Title: Exported protein (BP3732) in Bordetella pertussis [Q7VT25]

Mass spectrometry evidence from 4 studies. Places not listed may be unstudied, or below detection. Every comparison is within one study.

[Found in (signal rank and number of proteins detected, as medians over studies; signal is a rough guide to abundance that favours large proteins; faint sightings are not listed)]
cultured cells | no. 680 of 1500 (3 studies, 670 to 1000)

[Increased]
Bordetella pertussis Tohama I cultured in Steiner-Scholte medium | iron-depleted vs iron-replete medium, wild type | quantified only in WT iron-depleted (n=4)
Bordetella pertussis Tohama I bacterial cells grown in Stainer-Scholte medium | JN1 rplN 5'-UTR mutant vs wild type | 1.5x (n=3)
Bordetella pertussis Tohama I cells grown in Stainer-Scholte medium | 50 mM MgSO4 modulating conditions vs non-modulating conditions, in wild type | 4.1x (n=5)

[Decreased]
Bordetella pertussis Tohama I cultured in Steiner-Scholte medium | hfq deletion vs wild type, both in iron-depleted medium | 4.2x (n=4)